**MSMEG_6761, Glycerol-3-phosphate dehydrogenase, Mycolicibacterium smegmatis [A0R730]**

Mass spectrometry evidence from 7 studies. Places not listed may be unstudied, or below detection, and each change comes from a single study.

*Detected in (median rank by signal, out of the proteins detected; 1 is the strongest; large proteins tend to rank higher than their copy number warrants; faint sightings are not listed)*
cultured cells  #410 of 3200 (6 studies, 39 to 1100)

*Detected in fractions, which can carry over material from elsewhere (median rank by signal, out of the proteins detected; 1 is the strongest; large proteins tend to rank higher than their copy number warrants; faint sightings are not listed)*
cultured cells, ribosomes  #310 of 3100 (1 study)
cultured cells, soluble fraction  #390 of 1600 (1 study)